== SAUSA300_0789 (Putative thioredoxin) in Staphylococcus aureus ==

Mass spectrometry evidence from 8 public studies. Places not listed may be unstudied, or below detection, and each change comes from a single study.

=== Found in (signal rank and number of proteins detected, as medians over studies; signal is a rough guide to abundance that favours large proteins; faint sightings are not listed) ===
• cultured cells [#420 of 1400 (7 studies, 37 to 580)]

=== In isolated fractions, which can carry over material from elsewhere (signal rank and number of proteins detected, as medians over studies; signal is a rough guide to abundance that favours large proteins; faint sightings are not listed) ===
• cultured cells, culture medium [#350 of 1400 (1 study)]

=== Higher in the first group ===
• 500 µM 2,2-dipyridyl (6 h) vs untreated — Staphylococcus aureus USA300 LAC wild-type cells grown in TSB — 1.7x (n=3)
• 16 h vs 3 h of growth — secreted proteins from Staphylococcus aureus USA300 LAC cultures grown in TSB — 1.5x (n=4)

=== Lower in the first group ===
• growth on bovine serum vs growth on BHI — Staphylococcus aureus JE2 (MRSA) cultures grown on agar — 1.5x (n=5)
• growth in milk vs growth on BHI — Staphylococcus aureus JE2 (MRSA) cultures grown on agar — 6.6x (n=5)
• growth in milk vs growth on bovine serum — Staphylococcus aureus JE2 (MRSA) cultures grown on agar — 3.7x (n=5)

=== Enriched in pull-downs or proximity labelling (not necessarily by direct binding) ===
• probe Cl-PM-P1 10 µM vs DMSO — probe-labelled Staphylococcus aureus USA300 cells, avidin pull-down — 150x (n=4)